# holC DNA polymerase III subunit chi in Pseudomonas aeruginosa

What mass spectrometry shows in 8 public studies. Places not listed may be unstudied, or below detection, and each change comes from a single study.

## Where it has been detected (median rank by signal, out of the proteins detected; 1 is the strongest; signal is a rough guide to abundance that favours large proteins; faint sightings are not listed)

cultured cells [no. 2100 of 3800 (7 studies, 1300 to 3000)]

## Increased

Pseudomonas aeruginosa UCBPP-PA14 cells in MOPS minimal medium | nutrient-replete growth vs 48 h nitrogen starvation | 2.8× (n=4)

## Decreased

Pseudomonas aeruginosa clinical isolate LESB58 grown in cation-adjusted Mueller-Hinton broth | carbenicillin (4 h) vs untreated 4 h control | 1.9× (n=4)